== Mus musculus Slc25a20 Mitochondrial carnitine/acylcarnitine carrier protein (entries 1 to 215 of 431) ==

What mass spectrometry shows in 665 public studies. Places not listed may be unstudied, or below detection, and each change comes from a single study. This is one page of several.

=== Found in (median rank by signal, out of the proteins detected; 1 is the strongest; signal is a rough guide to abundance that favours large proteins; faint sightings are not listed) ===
* brown adipose tissue | no. 100 of 3800 (12 studies, middle half 84 to 130)
* adipose tissue | no. 180 of 6500 (1 study)
* left ventricle | no. 250 of 4600 (7 studies, 180 to 940)
* skeletal muscle fibers | no. 150 of 1500 (3 studies, 79 to 470)
* right ventricle | no. 310 of 4800 (4 studies, 170 to 460)
* heart | no. 280 of 3400 (37 studies, middle half 230 to 400)
* soleus muscle | no. 340 of 4200 (7 studies, 260 to 730)
* heart left ventricle | no. 290 of 2500 (8 studies, middle half 220 to 360)
* left atrium | no. 430 of 5300 (2 studies, 180 to 680)
* sperm | no. 390 of 4200 (3 studies, 380 to 850)
* right atrium | no. 450 of 5500 (2 studies, 190 to 710)
* intestinal epithelial cells | no. 520 of 7300 (1 study)
* gastric epithelial cells | no. 410 of 4400 (1 study)
* diaphragm | no. 500 of 6100 (1 study)
* kidney tubules | no. 520 of 6100 (2 studies, 500 to 530)
* gonadal white adipocytes | no. 600 of 7600 (1 study)
* subcutaneous adipose tissue | no. 540 of 6200 (2 studies, 380 to 700)
* hepatocytes | no. 420 of 3600 (6 studies, 130 to 1500)
* liver | no. 480 of 4500 (93 studies, middle half 370 to 640)
* cardiomyocytes | no. 300 of 1600 (4 studies, 210 to 400)
* cortical astrocytes | no. 630 of 6500 (1 study)
* extensor digitorum longus muscle | no. 490 of 3400 (2 studies, 480 to 490)
* small intestine epithelium | no. 550 of 4200 (2 studies, 460 to 640)
* heart infarct border zone | no. 460 of 2900 (1 study)
* skeletal muscle | no. 510 of 3300 (15 studies, middle half 460 to 790)
* alveolar type 2 cells | no. 550 of 3700 (1 study)
* colon epithelial cells | no. 740 of 5800 (4 studies, 340 to 1500)
* reprogrammed hepatocytes | no. 640 of 3800 (1 study)
* cecum | no. 680 of 4200 (1 study)
* thoracic aorta | no. 700 of 4400 (2 studies, 500 to 890)
* primary hepatocytes | no. 750 of 4900 (2 studies, 340 to 1200)
* visceral adipose tissue | no. 890 of 6300 (2 studies, 530 to 1300)
* muscle | no. 680 of 3500 (2 studies, 610 to 740)
* gastrocnemius muscle | no. 650 of 3100 (6 studies, 280 to 910)
* NSC-34 cells | no. 940 of 6300 (1 study)
* kidney | no. 810 of 4600 (29 studies, middle half 640 to 1000)
* colon epithelium (Mus musculus with Citrobacter rodentium) | no. 950 of 6300 (1 study)
* cardiac outflow tract | no. 960 of 6200 (1 study)
* proximal colon | no. 940 of 5900 (1 study)
* tendon | no. 740 of 3600 (1 study)
* tibialis anterior muscle | no. 560 of 2000 (3 studies, 470 to 580)
* ovary | no. 1100 of 6900 (2 studies, 920 to 1200)
* triceps brachii muscle | no. 570 of 2000 (1 study)
* aortic arch | no. 460 of 1300 (2 studies, 260 to 670)
* muscle-tendon junction | no. 750 of 3400 (1 study)
* subcutaneous white adipose tissue | no. 1000 of 6100 (3 studies, 1000 to 1500)
* quadriceps muscle | no. 730 of 3100 (3 studies, 400 to 800)
* peritoneal mast cells | no. 900 of 4700 (1 study)
* type II pneumocytes | no. 540 of 1600 (1 study)
* aorta | no. 840 of 3600 (5 studies, 420 to 1400)
* epididymal white adipose tissue | no. 1100 of 5500 (4 studies, 900 to 1200)
* ileum | no. 920 of 3800 (2 studies, 300 to 1500)
* intestine | no. 1200 of 6000 (4 studies, 970 to 1200)
* brain endothelial cells | no. 1000 of 4300 (5 studies, 490 to 2000)
* colon (Mus musculus with Citrobacter rodentium) | no. 1100 of 4700 (1 study)
* cultured microglia | no. 1300 of 7000 (1 study)
* kidney glomerulus | no. 1500 of 8800 (1 study)
* forebrain | no. 1400 of 7600 (1 study)
* circle of Willis | no. 1000 of 4000 (1 study)
* primary neurons | no. 1600 of 9200 (1 study)
* stomach | no. 1400 of 7700 (3 studies, 1100 to 1800)
* sciatic nerve | no. 1400 of 7000 (3 studies)
* dorsal root ganglion | no. 1500 of 7900 (3 studies, 1400 to 2100)
* flexor digitorum brevis muscle | no. 690 of 1700 (1 study)
* lung tumor | no. 1300 of 5500 (1 study)
* distal colon | no. 1300 of 6000 (1 study)
* back skin dermis | no. 750 of 1900 (1 study)
* lung | no. 1300 of 5700 (19 studies, middle half 1100 to 1900)
* mesangial cells | no. 1000 of 3500 (1 study)
* feces (microbial community with Mus musculus) | no. 490 of 750 (1 study)
* liver-recruited macrophages | no. 1200 of 4600 (1 study)
* fibroblasts | no. 1400 of 6400 (2 studies, 1400 to 1500)
* gonadal adipose tissue | no. 1400 of 6400 (1 study)
* spinal cord macrophages | no. 1700 of 8400 (1 study)
* T cells | no. 1400 of 6100 (3 studies, 1200 to 4000)
* thymus | no. 1700 of 7900 (2 studies, 1500 to 1800)
* glomerular endothelial cells | no. 1200 of 4000 (1 study)
* preosteoclasts | no. 1400 of 5600 (1 study)
* γδT17 cells | no. 1500 of 6100 (1 study)
* paw skin | no. 1600 of 6900 (2 studies, 1500 to 1700)
* intestinal villus | no. 620 of 1000 (1 study)
* marginal zone B cells | no. 1400 of 4900 (1 study)
* blastocyst | no. 1300 of 4200 (3 studies, 860 to 1800)
* splenic marginal zone B cells | no. 1400 of 4900 (1 study)
* hippocampal neurons | no. 1700 of 7300 (2 studies, 1100 to 2300)
* peritoneal exudate cells | no. 1400 of 4700 (1 study)
* calvaria | no. 1300 of 4600 (1 study)
* C2C12 myotubes | no. 1200 of 3800 (3 studies, 780 to 1700)
* podocytes | no. 1500 of 5500 (2 studies, 860 to 2100)
* skin fibroblasts | no. 1500 of 5400 (1 study)
* pulmonary artery smooth muscle cells | no. 950 of 2200 (1 study)
* submandibular gland | no. 1300 of 3900 (1 study)
* B16 cells | no. 1500 of 5600 (1 study)
* glomerulus | no. 1300 of 4200 (5 studies, 400 to 3300)
* tenocytes | no. 1600 of 6200 (1 study)
* testis | no. 1500 of 5500 (8 studies, middle half 1300 to 2100)
* jejunum | no. 1400 of 4500 (4 studies, 600 to 2000)
* liver sinusoidal endothelial cells | no. 1700 of 6500 (1 study)
* calvarial osteoblasts | no. 1500 of 4800 (1 study)
* gastruloids | no. 1500 of 5000 (1 study)
* back skin | no. 1300 of 3600 (1 study)
* peritoneal macrophages | no. 1800 of 6800 (1 study)
* brainstem | no. 1500 of 5000 (2 studies, 1500 to 1600)
* prostate | no. 1200 of 3100 (2 studies, 860 to 1600)
* spermatogonia | no. 1900 of 7300 (1 study)
* morula | no. 1400 of 4300 (2 studies, 1100 to 1800)
* cortical cultures (Mus musculus with Human alphaherpesvirus 1) | no. 1400 of 4100 (1 study)
* alveolar macrophages | no. 1400 of 4000 (1 study)
* mini-oocytes | no. 1700 of 6000 (1 study)
* small intestine | no. 1600 of 5200 (3 studies, 410 to 1900)
* thalamus | no. 2100 of 8800 (1 study)
* intestinal organoids | no. 1600 of 5300 (2 studies, 1600 to 1700)
* CD4+ T cells | no. 1900 of 7100 (7 studies, 1400 to 3900)
* colon | no. 1400 of 3700 (10 studies, middle half 1100 to 1500)
* pancreatic cancer organoids | no. 1600 of 5100 (1 study)
* spinal cord stem cell cultures | no. 1600 of 4900 (1 study)
* MEF cells | no. 1700 of 5100 (1 study)
* splenic red pulp macrophages | no. 1900 of 6400 (1 study)
* spleen B cells | no. 1800 of 5900 (2 studies, 1700 to 1900)
* cortical cultures | no. 1500 of 4200 (1 study)
* bEnd.3 cells | no. 1700 of 5300 (2 studies, 1600 to 1900)
* B16-F10 cells | no. 2000 of 7400 (1 study)
* B cells | no. 1800 of 6000 (3 studies, 1100 to 3300)
* MII oocytes | no. 1700 of 5200 (2 studies, 1600 to 1800)
* pancreatic cancer cells | no. 2000 of 7100 (1 study)
* spinal cord | no. 1800 of 5300 (2 studies)
* pelvis | no. 1900 of 6100 (1 study)
* kidney (Mus musculus with Mouse kidney parvovirus) | no. 1100 of 2100 (1 study)
* astrocytes | no. 2000 of 6800 (2 studies, 860 to 3200)
* natural killer cells | no. 1700 of 4600 (2 studies, 1500 to 1800)
* bone marrow-derived macrophages | no. 1900 of 5600 (8 studies, middle half 1500 to 2400)
* large intestine | no. 2100 of 7300 (1 study)
* nucleus pulposus | no. 1600 of 4300 (1 study)
* rectus femoris muscle | no. 1300 of 2700 (1 study)
* CGR8 cells | no. 1900 of 6000 (1 study)
* glomeruli | no. 2500 of 9700 (1 study)
* cortical neurons | no. 2000 of 6000 (5 studies, 1700 to 2900)
* cerebellum | no. 2000 of 6000 (7 studies, 1200 to 2700)
* spleen | no. 2100 of 7000 (10 studies, middle half 1800 to 2600)
* embryo head | no. 2200 of 7400 (1 study)
* brain | no. 1900 of 5900 (27 studies, middle half 1600 to 2400)
* oocytes | no. 1500 of 3700 (3 studies, 430 to 2400)
* AML12 cells | no. 1900 of 5800 (2 studies, 1900 to 2000)
* lung fibroblasts | no. 2200 of 7100 (1 study)
* immortalized bone marrow-derived macrophages | no. 2000 of 6300 (1 study)
* superior mesenteric artery | no. 1300 of 2400 (1 study)
* late 2-cell embryo | no. 1900 of 5200 (2 studies, 1800 to 2000)
* abscess interface (Mus musculus with Staphylococcus aureus) | no. 1200 of 2200 (1 study)
* blood basophils | no. 1600 of 3700 (1 study)
* cortico-hippocampal neurons | no. 1600 of 3800 (1 study)
* N9 microglia | no. 2100 of 6300 (1 study)
* microglia | no. 2100 of 6100 (8 studies, middle half 1700 to 2300)
* CD8+ T cells | no. 2200 of 6700 (11 studies, middle half 1800 to 3200)
* cultured hippocampal neurons | no. 1800 of 4400 (1 study)
* spinal cord neural stem cells | no. 1900 of 5400 (1 study)
* late 1-cell embryo | no. 2000 of 5200 (2 studies, 1900 to 2000)
* kidney cortex | no. 1200 of 1800 (1 study)
* cerebral microvessels | no. 1300 of 2300 (1 study)
* pancreatic epithelial cells | no. 2000 of 5400 (1 study)
* LLC cells | no. 2000 of 5500 (1 study)
* C2C12 cells | no. 2100 of 6100 (2 studies, 2100 to 2200)
* 3T3-L1 adipocytes | no. 1300 of 2200 (1 study)
* retina | no. 1900 of 4600 (8 studies, middle half 1500 to 2100)
* embryonic stem cells | no. 2000 of 5200 (21 studies, middle half 1200 to 2900)
* round spermatids | no. 2200 of 6100 (2 studies, 1800 to 2600)
* pancreatic islets | no. 2200 of 5900 (5 studies, 1400 to 3100)
* embryonic fibroblasts | no. 2200 of 6400 (20 studies, middle half 1600 to 2600)
* pancreatic ductal adenocarcinoma xenograft (Homo sapiens with Mus musculus) | no. 1500 of 2800 (1 study)
* blood myeloid cells | no. 2200 of 6000 (1 study)
* hippocampal CA pyramidal cell layer | no. 1800 of 3800 (1 study)
* lymph node T cells | no. 2400 of 7000 (1 study)
* Neuro-2a cells | no. 2500 of 7200 (2 studies, 2400 to 2500)
* neuroblastoma tumor | no. 2600 of 8200 (2 studies, 1300 to 3900)
* activated B cells | no. 2600 of 7800 (2 studies)
* ear dermis | no. 1300 of 2000 (1 study)
* MH22a cells | no. 2300 of 6300 (1 study)
* forearm bone | no. 2300 of 6400 (1 study)
* aortic root | no. 1500 of 2400 (1 study)
* Th17 cells | no. 2000 of 4600 (2 studies)
* lung neutrophils | no. 1900 of 4000 (2 studies, 1700 to 2100)
* Y1 cells | no. 1800 of 3400 (1 study)
* Hoxb8-derived macrophages | no. 2200 of 5100 (2 studies, 1700 to 2600)
* cortex | no. 2300 of 5400 (2 studies, 1900 to 2600)
* synovial fluid cells | no. 1700 of 3100 (1 study)
* hippocampus | no. 2200 of 4900 (24 studies, middle half 1900 to 2600)
* embryonic cerebral cortex | no. 2500 of 6200 (2 studies, 1600 to 3400)
* prefrontal cortex | no. 2400 of 5600 (4 studies, 2100 to 2600)
* inhibitory forebrain neurons | no. 1900 of 3800 (1 study)
* bone marrow | no. 2800 of 7600 (2 studies, 2200 to 3300)
* pancreas | no. 2700 of 7400 (2 studies, 2400 to 3100)
* NCU10K cells | no. 1900 of 3600 (1 study)
* hypothalamus | no. 2500 of 6300 (5 studies, 2100 to 3700)
* Hoxb8-derived neutrophils | no. 2000 of 3900 (1 study)
* full-grown oocytes | no. 2000 of 3800 (2 studies, 1900 to 2100)
* spermatocytes | no. 2700 of 7000 (1 study)
* hepatoma cells | no. 3000 of 8600 (1 study)
* neural retina | no. 2600 of 6200 (2 studies, 1500 to 3700)
* femur | no. 2600 of 6200 (1 study)
* cerebral cortex | no. 2500 of 5800 (10 studies, middle half 2300 to 2900)
* IMG microglial cells | no. 2900 of 7700 (2 studies, 2700 to 3200)
* oocytes and preimplantation embryos | no. 1700 of 2600 (1 study)
* striatum | no. 2700 of 6500 (5 studies, 1600 to 3100)
* cortical GFP-negative cells | no. 2100 of 3900 (2 studies, 2000 to 2200)
* cytotoxic T cells | no. 2700 of 6600 (5 studies, 2400 to 3400)
* lymph node fibroblastic reticular cells | no. 1800 of 2800 (1 study)
* naive CD8+ T cells | no. 2400 of 4700 (2 studies, 2200 to 2600)
* BV-2 cells | no. 2900 of 7100 (2 studies)
* Ba/F3 cells | no. 2500 of 5300 (2 studies, 2400 to 2700)
* sublingual gland | no. 2200 of 3900 (1 study)
* cancer-associated fibroblasts | no. 2600 of 5500 (1 study)
* LM3 cells | no. 2700 of 5800 (1 study)
* ventral tegmental area | no. 2000 of 3200 (1 study)
* bone marrow-derived dendritic cells | no. 2000 of 3200 (1 study)
* corpus callosum | no. 2500 of 5100 (2 studies, 2200 to 2800)
* MutuDC cells | no. 2900 of 6400 (1 study)